== Chlamydomonas reinhardtii THF1 (Inositol phosphatase-like protein) ==

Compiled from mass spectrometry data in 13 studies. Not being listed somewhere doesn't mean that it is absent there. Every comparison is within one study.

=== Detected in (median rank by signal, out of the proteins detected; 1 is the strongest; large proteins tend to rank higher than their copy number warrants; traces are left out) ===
- cultured cells	no. 410 of 1900 (10 studies, middle half 330 to 420)

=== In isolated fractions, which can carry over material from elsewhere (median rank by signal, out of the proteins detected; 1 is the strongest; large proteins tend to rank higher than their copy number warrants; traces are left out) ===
- chloroplasts, low-density membrane	no. 21 of 210 (1 study)
- cultured cells, thylakoid membranes	no. 140 of 1300 (1 study)
- cultured cells, extracellular vesicles	no. 260 of 1400 (1 study)